## F1PKL6 Ig-like domain-containing protein, Canis lupus

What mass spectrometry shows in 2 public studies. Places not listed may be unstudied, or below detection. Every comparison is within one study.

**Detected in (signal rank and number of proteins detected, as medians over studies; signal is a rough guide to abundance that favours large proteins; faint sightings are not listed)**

  cerebrospinal fluid; rank 300 of 1000 (1 study)

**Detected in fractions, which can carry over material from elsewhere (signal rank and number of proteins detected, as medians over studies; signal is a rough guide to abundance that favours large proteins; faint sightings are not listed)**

  blood serum, depleted of abundant proteins; rank 110 of 370 (1 study)
  cerebrospinal fluid, SEC fraction 5; rank 250 of 1200 (1 study)

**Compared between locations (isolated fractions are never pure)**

  SEC fraction 3 vs SEC fraction 5 [pooled cerebrospinal fluid from dogs]: 4.4-fold lower (n=3)